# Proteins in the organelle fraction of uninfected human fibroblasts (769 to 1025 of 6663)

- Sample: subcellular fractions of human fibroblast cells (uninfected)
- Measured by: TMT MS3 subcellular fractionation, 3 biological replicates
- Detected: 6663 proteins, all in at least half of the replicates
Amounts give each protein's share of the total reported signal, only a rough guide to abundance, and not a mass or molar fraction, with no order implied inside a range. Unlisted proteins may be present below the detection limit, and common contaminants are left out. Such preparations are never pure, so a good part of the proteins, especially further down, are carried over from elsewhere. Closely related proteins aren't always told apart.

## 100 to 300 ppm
ABCC1 (Multidrug resistance-associated protein 1) [P33527]; ACACA (Acetyl-CoA carboxylase 1) [Q13085]; ACOX1 (Peroxisomal acyl-coenzyme A oxidase 1) [Q15067]; ADAR (Double-stranded RNA-specific adenosine deaminase) [P55265]; AGL (Glycogen debranching enzyme) [P35573]; AKAP9 (A-kinase anchor protein 9) [Q99996]; ANKRD17 (Ankyrin repeat domain-containing protein 17) [O75179]; ANO6 (Anoctamin-6) [Q4KMQ2]; AP1G1 (AP-1 complex subunit gamma-1) [O43747]; APP (Amyloid-beta precursor protein) [P05067]; ARHGEF1 (Rho guanine nucleotide exchange factor 1) [Q92888]; ARHGEF40 (Rho guanine nucleotide exchange factor 40) [Q8TER5]; ASAH1 (Acid ceramidase) [Q13510]; ASAP1 (Arf-GAP with SH3 domain, ANK repeat and PH domain-containing protein 1) [Q9ULH1]; ATAD3A (ATPase family AAA domain-containing protein 3A) [Q9NVI7]; ATP5PB (ATP synthase peripheral stalk subunit b, mitochondrial) [P24539]; AXL (Tyrosine-protein kinase receptor UFO) [P30530]; BCAP29 (B-cell receptor-associated protein 29) [Q9UHQ4]; CAD (Multifunctional protein CAD) [P27708]; CAMSAP2 (Calmodulin-regulated spectrin-associated protein 2) [Q08AD1]; CAPN1 (Calpain-1 catalytic subunit) [P07384]; CARS1 (Cysteine--tRNA ligase, cytoplasmic) [P49589]; CC2D1A (Coiled-coil and C2 domain-containing protein 1A) [Q6P1N0]; CCDC22 (Coiled-coil domain-containing protein 22) [O60826].
CCDC93 (Coiled-coil domain-containing protein 93) [Q567U6]; CCN2 (CCN family member 2) [P29279]; CD63 (CD63 antigen) [P08962]; CDH13 (Cadherin-13) [P55290]; CEP131 (Centrosomal protein of 131 kDa) [Q9UPN4]; CEP170 (Centrosomal protein of 170 kDa) [Q5SW79]; CEP55 (Centrosomal protein of 55 kDa) [Q53EZ4]; CKAP2 (Cytoskeleton-associated protein 2) [Q8WWK9]; CLPX (ATP-dependent clpX-like chaperone, mitochondrial) [O76031]; CNN3 (Calponin-3) [Q15417]; COBLL1 (Cordon-bleu protein-like 1) [Q53SF7]; CPOX (Oxygen-dependent coproporphyrinogen-III oxidase, mitochondrial) [P36551]; CYB5R1 (NADH-cytochrome b5 reductase 1) [Q9UHQ9]; CYFIP2 (Cytoplasmic FMR1-interacting protein 2) [Q96F07]; CYP51A1 (Lanosterol 14-alpha demethylase) [Q16850]; DAP3 (Small ribosomal subunit protein mS29) [P51398]; DARS2 (Aspartate--tRNA ligase, mitochondrial) [Q6PI48]; DDB1 (DNA damage-binding protein 1) [Q16531]; DDOST (Dolichyl-diphosphooligosaccharide--protein glycosyltransferase 48 kDa subunit) [P39656]; DDX21 (Nucleolar RNA helicase 2) [Q9NR30]; DHX57 (Putative ATP-dependent RNA helicase DHX57) [Q6P158]; DNAJA2 (DnaJ homolog subfamily A member 2) [O60884]; DNAJB11 (DnaJ homolog subfamily B member 11) [Q9UBS4]; DNM1L (Dynamin-1-like protein) [O00429].
DNMBP (Dynamin-binding protein) [Q6XZF7]; DPP4 (Dipeptidyl peptidase 4) [P27487]; DPYSL3 (Dihydropyrimidinase-related protein 3) [Q14195]; EIF4E (Eukaryotic translation initiation factor 4E) [P06730]; EMILIN1 (EMILIN-1) [Q9Y6C2]; ENG (Endoglin) [P17813]; EPHX1 (Epoxide hydrolase 1) [P07099]; ERGIC3 (Endoplasmic reticulum-Golgi intermediate compartment protein 3) [Q9Y282]; ERO1A (ERO1-like protein alpha) [Q96HE7]; ESYT2 (Extended synaptotagmin-2) [A0FGR8]; ETFA (Electron transfer flavoprotein subunit alpha, mitochondrial) [P13804]; EXOC3 (Exocyst complex component 3) [O60645]; EXOC5 (Exocyst complex component 5) [O00471]; EXOC6B (Exocyst complex component 6B) [Q9Y2D4]; EXOC7 (Exocyst complex component 7) [Q9UPT5]; EXOC8 (Exocyst complex component 8) [Q8IYI6]; FAM3C (Protein FAM3C) [Q92520]; FAM98A (Protein FAM98A) [Q8NCA5]; FARP1 (FERM, ARHGEF and pleckstrin domain-containing protein 1) [Q9Y4F1]; FKBP3 (Peptidyl-prolyl cis-trans isomerase FKBP3) [Q00688]; FKBP7 (Peptidyl-prolyl cis-trans isomerase FKBP7) [Q9Y680]; FNDC3B (Fibronectin type III domain-containing protein 3B) [Q53EP0]; FSTL1 (Follistatin-related protein 1) [Q12841]; FYCO1 (FYVE and coiled-coil domain-containing protein 1) [Q9BQS8].
GART (Trifunctional purine biosynthetic protein adenosine-3) [P22102]; GBF1 (Golgi-specific brefeldin A-resistance guanine nucleotide exchange factor 1) [Q92538]; GGH (Gamma-glutamyl hydrolase) [Q92820]; GLB1 (Beta-galactosidase) [P16278]; GLT8D1 (Glycosyltransferase 8 domain-containing protein 1) [Q68CQ7]; GNB1 (Guanine nucleotide-binding protein G(I)/G(S)/G(T) subunit beta-1) [P62873]; GNB4 (Guanine nucleotide-binding protein subunit beta-4) [Q9HAV0]; GOLGA5 (Golgin subfamily A member 5) [Q8TBA6]; GPC1 (Glypican-1) [P35052]; GRN (Progranulin) [P28799]; GRSF1 (G-rich sequence factor 1) [Q12849]; GTF2I (General transcription factor II-I) [P78347]; H2AX (Histone H2AX) [P16104]; H3C1 (Histone H3.1) [P68431]; HADH (Hydroxyacyl-coenzyme A dehydrogenase, mitochondrial) [Q16836]; HBS1L (HBS1-like protein) [Q9Y450]; HEXA (Beta-hexosaminidase subunit alpha) [P06865]; HGS (Hepatocyte growth factor-regulated tyrosine kinase substrate) [O14964]; HIP1 (Huntingtin-interacting protein 1) [O00291]; HK2 (Hexokinase-2) [P52789]; HMGB1 (High mobility group protein B1) [P09429]; HNRNPAB (Heterogeneous nuclear ribonucleoprotein A/B) [Q99729]; HNRNPC (Heterogeneous nuclear ribonucleoproteins C1/C2) [P07910]; HNRNPDL (Heterogeneous nuclear ribonucleoprotein D-like) [O14979].
HSD17B12 (Very-long-chain 3-oxoacyl-CoA reductase) [Q53GQ0]; HSPA1B (Heat shock 70 kDa protein 1B) [P0DMV9]; HSPG2 (Basement membrane-specific heparan sulfate proteoglycan core protein) [P98160]; ILF2 (Interleukin enhancer-binding factor 2) [Q12905]; ILVBL (2-hydroxyacyl-CoA lyase 2) [A1L0T0]; INPPL1 (Phosphatidylinositol 3,4,5-trisphosphate 5-phosphatase 2) [O15357]; IPO7 (Importin-7) [O95373]; ITGA5 (Integrin alpha-5) [P08648]; ITSN1 (Intersectin-1) [Q15811]; JAK1 (Tyrosine-protein kinase JAK1) [P23458]; KHSRP (Far upstream element-binding protein 2) [Q92945]; KIF14 (Kinesin-like protein KIF14) [Q15058]; KIF2A (Kinesin-like protein KIF2A) [O00139]; LAMA4 (Laminin subunit alpha-4) [Q16363]; LAMB2 (Laminin subunit beta-2) [P55268]; LARP4 (La-related protein 4) [Q71RC2]; LASP1 (LIM and SH3 domain protein 1) [Q14847]; LMNB1 (Lamin-B1) [P20700]; LMNB2 (Lamin-B2) [Q03252]; LNPK (Endoplasmic reticulum junction formation protein lunapark) [Q9C0E8]; LRPAP1 (Alpha-2-macroglobulin receptor-associated protein) [P30533]; LSS (Lanosterol synthase) [P48449]; MAN1B1 (Endoplasmic reticulum mannosyl-oligosaccharide 1,2-alpha-mannosidase) [Q9UKM7]; MANF (Mesencephalic astrocyte-derived neurotrophic factor) [P55145].
MARCKS (Myristoylated alanine-rich C-kinase substrate) [P29966]; MARS1 (Methionine--tRNA ligase, cytoplasmic) [P56192]; MATR3 (Matrin-3) [P43243]; MAVS (Mitochondrial antiviral-signaling protein) [Q7Z434]; METAP1 (Methionine aminopeptidase 1) [P53582]; MMUT (Methylmalonyl-CoA mutase, mitochondrial) [P22033]; MOGS (Mannosyl-oligosaccharide glucosidase) [Q13724]; MOXD1 (DBH-like monooxygenase protein 1) [Q6UVY6]; MRPL12 (Large ribosomal subunit protein bL12m) [P52815]; MRPS22 (Small ribosomal subunit protein mS22) [P82650]; MYDGF (Myeloid-derived growth factor) [Q969H8]; MYL6 (Myosin light polypeptide 6) [P60660]; MYO10 (Unconventional myosin-X) [Q9HD67]; MYO6 (Unconventional myosin-VI) [Q9UM54]; NAA35 (N-alpha-acetyltransferase 35, NatC auxiliary subunit) [Q5VZE5]; NDUFV1 (NADH dehydrogenase [ubiquinone] flavoprotein 1, mitochondrial) [P49821]; NEMF (Ribosome quality control complex subunit NEMF) [O60524]; NOTCH2 (Neurogenic locus notch homolog protein 2) [Q04721]; NRAS (GTPase NRas) [P01111]; NUP214 (Nuclear pore complex protein Nup214) [P35658]; OAS3 (2'-5'-oligoadenylate synthase 3) [Q9Y6K5]; OSBPL3 (Oxysterol-binding protein-related protein 3) [Q9H4L5]; PACSIN2 (Protein kinase C and casein kinase substrate in neurons protein 2) [Q9UNF0]; PAPSS2 (Bifunctional 3'-phosphoadenosine 5'-phosphosulfate synthase 2) [O95340].
PARVA (Alpha-parvin) [Q9NVD7]; PCBP3 (Poly(rC)-binding protein 3) [P57721]; PDCD11 (Protein RRP5 homolog) [Q14690]; PDHA1 (Pyruvate dehydrogenase E1 component subunit alpha, somatic form, mitochondrial) [P08559]; PDLIM5 (PDZ and LIM domain protein 5) [Q96HC4]; PDLIM7 (PDZ and LIM domain protein 7) [Q9NR12]; PDPR (Pyruvate dehydrogenase phosphatase regulatory subunit, mitochondrial) [Q8NCN5]; PFKP (ATP-dependent 6-phosphofructokinase, platelet type) [Q01813]; PHGDH (D-3-phosphoglycerate dehydrogenase) [O43175]; PI4K2A (Phosphatidylinositol 4-kinase type 2-alpha) [Q9BTU6]; PIK3C3 (Phosphatidylinositol 3-kinase catalytic subunit type 3) [Q8NEB9]; PIK3R4 (Phosphoinositide 3-kinase regulatory subunit 4) [Q99570]; PLCB4 (1-phosphatidylinositol 4,5-bisphosphate phosphodiesterase beta-4) [Q15147]; PNPT1 (Polyribonucleotide nucleotidyltransferase 1, mitochondrial) [Q8TCS8]; PPIF (Peptidyl-prolyl cis-trans isomerase F, mitochondrial) [P30405]; PRDX4 (Peroxiredoxin-4) [Q13162]; PSMC1 (26S proteasome regulatory subunit 4) [P62191]; PSMC2 (26S proteasome regulatory subunit 7) [P35998]; PSMC5 (26S proteasome regulatory subunit 8) [P62195]; PSMC6 (26S proteasome regulatory subunit 10B) [P62333]; PSMD11 (26S proteasome non-ATPase regulatory subunit 11) [O00231]; PSMD3 (26S proteasome non-ATPase regulatory subunit 3) [O43242]; PTCD3 (Small ribosomal subunit protein mS39) [Q96EY7]; PTPN23 (Tyrosine-protein phosphatase non-receptor type 23) [Q9H3S7].
RAB11B (Ras-related protein Rab-11B) [Q15907]; RAB11FIP5 (Rab11 family-interacting protein 5) [Q9BXF6]; RAB18 (Ras-related protein Rab-18) [Q9NP72]; RAB2B (Ras-related protein Rab-2B) [Q8WUD1]; RAB34 (Ras-related protein Rab-34) [Q9BZG1]; RAB3GAP2 (Rab3 GTPase-activating protein non-catalytic subunit) [Q9H2M9]; RAC1 (Ras-related C3 botulinum toxin substrate 1) [P63000]; RASA2 (Ras GTPase-activating protein 2) [Q15283]; RASA3 (Ras GTPase-activating protein 3) [Q14644]; RBMX (RNA-binding motif protein, X chromosome) [P38159]; RCN2 (Reticulocalbin-2) [Q14257]; REEP5 (Receptor expression-enhancing protein 5) [Q00765]; RICTOR (Rapamycin-insensitive companion of mTOR) [Q6R327]; RMDN1 (Regulator of microtubule dynamics protein 1) [Q96DB5]; RPL27 (Large ribosomal subunit protein eL27) [P61353]; RPL29 (Large ribosomal subunit protein eL29) [P47914]; RPL36 (Large ribosomal subunit protein eL36) [Q9Y3U8]; RPL37A (Large ribosomal subunit protein eL43) [P61513]; RPS25 (Small ribosomal subunit protein eS25) [P62851]; RPS26 (Small ribosomal subunit protein eS26) [P62854]; RRAS (Ras-related protein R-Ras) [P10301]; RRM1 (Ribonucleoside-diphosphate reductase large subunit) [P23921]; RUVBL2 (RuvB-like 2) [Q9Y230]; SACM1L (Phosphatidylinositol-3-phosphatase SAC1) [Q9NTJ5].
SAR1A (Small COPII coat GTPase SAR1A) [Q9NR31]; SCARB2 (Lysosome membrane protein 2) [Q14108]; SDHB (Succinate dehydrogenase [ubiquinone] iron-sulfur subunit, mitochondrial) [P21912]; SEC22B (Vesicle-trafficking protein SEC22b) [O75396]; SEC23B (Protein transport protein Sec23B) [Q15437]; SEC24A (Protein transport protein Sec24A) [O95486]; SEC24B (Protein transport protein Sec24B) [O95487]; SEC61A1 (Protein transport protein Sec61 subunit alpha isoform 1) [P61619]; SEPTIN8 (Septin-8) [Q92599]; SERPINE2 (Glia-derived nexin) [P07093]; SETD3 (Actin-histidine N-methyltransferase) [Q86TU7]; SF3B1 (Splicing factor 3B subunit 1) [O75533]; SF3B3 (Splicing factor 3B subunit 3) [Q15393]; SH3KBP1 (SH3 domain-containing kinase-binding protein 1) [Q96B97]; SH3PXD2B (SH3 and PX domain-containing protein 2B) [A1X283]; SHROOM3 (Protein Shroom3) [Q8TF72]; SLC25A12 (Electrogenic aspartate/glutamate antiporter SLC25A12, mitochondrial) [O75746]; SLC25A13 (Electrogenic aspartate/glutamate antiporter SLC25A13, mitochondrial) [Q9UJS0]; SMARCA1 (SWI/SNF-related matrix-associated actin-dependent regulator of chromatin subfamily A member 1) [P28370]; SMCHD1 (Structural maintenance of chromosomes flexible hinge domain-containing protein 1) [A6NHR9]; SNTB2 (Beta-2-syntrophin) [Q13425]; SNX1 (Sorting nexin-1) [Q13596]; SNX6 (Sorting nexin-6) [Q9UNH7]; SPTLC2 (Serine palmitoyltransferase 2) [O15270].
SRPRB (Signal recognition particle receptor subunit beta) [Q9Y5M8]; STX12 (Syntaxin-12) [Q86Y82]; STXBP1 (Syntaxin-binding protein 1) [P61764]; SUB1 (Activated RNA polymerase II transcriptional coactivator p15) [P53999]; SUCLA2 (Succinate--CoA ligase [ADP-forming] subunit beta, mitochondrial) [Q9P2R7]; SUCLG2 (Succinate--CoA ligase [GDP-forming] subunit beta, mitochondrial) [Q96I99]; SYNJ2 (Synaptojanin-2) [O15056]; TBL2 (Transducin beta-like protein 2) [Q9Y4P3]; TEX2 (Testis-expressed protein 2) [Q8IWB9]; THBS2 (Thrombospondin-2) [P35442]; TJP2 (Tight junction protein 2) [Q9UDY2]; TM9SF4 (Transmembrane 9 superfamily member 4) [Q92544]; TNS1 (Tensin-1) [Q9HBL0]; TOMM40 (Mitochondrial import receptor subunit TOM40 homolog) [O96008]; TPD52L2 (Tumor protein D54) [O43399]; TPM3 (Tropomyosin alpha-3 chain) [P06753]; TRIM28 (Transcription intermediary factor 1-beta) [Q13263]; TRIP4 (Activating signal cointegrator 1) [Q15650]; TUBGCP2 (Gamma-tubulin complex component 2) [Q9BSJ2]; TUBGCP3 (Gamma-tubulin complex component 3) [Q96CW5]; TUT7 (Terminal uridylyltransferase 7) [Q5VYS8]; UGP2 (UTP--glucose-1-phosphate uridylyltransferase) [Q16851]; UNC45A (Protein unc-45 homolog A) [Q9H3U1]; UPF2 (Regulator of nonsense transcripts 2) [Q9HAU5].
USP14 (Ubiquitin carboxyl-terminal hydrolase 14) [P54578]; VAPB (Vesicle-associated membrane protein-associated protein B/C) [O95292]; VASP (Vasodilator-stimulated phosphoprotein) [P50552]; VPS13C (Intermembrane lipid transfer protein VPS13C) [Q709C8]; VPS16 (Vacuolar protein sorting-associated protein 16 homolog) [Q9H269]; VPS18 (Vacuolar protein sorting-associated protein 18 homolog) [Q9P253]; VPS33A (Vacuolar protein sorting-associated protein 33A) [Q96AX1]; VPS39 (Vam6/Vps39-like protein) [Q96JC1]; WASHC4 (WASH complex subunit 4) [Q2M389]; WDR1 (WD repeat-containing protein 1) [O75083]; WFS1 (Wolframin) [O76024]; XPO1 (Exportin-1) [O14980]; YARS1 (Tyrosine--tRNA ligase, cytoplasmic) [P54577]; YTHDC2 (3'-5' RNA helicase YTHDC2) [Q9H6S0]; YTHDF3 (YTH domain-containing family protein 3) [Q7Z739]; YWHAZ (14-3-3 protein zeta/delta) [P63104]; ZYX (Zyxin) [Q15942].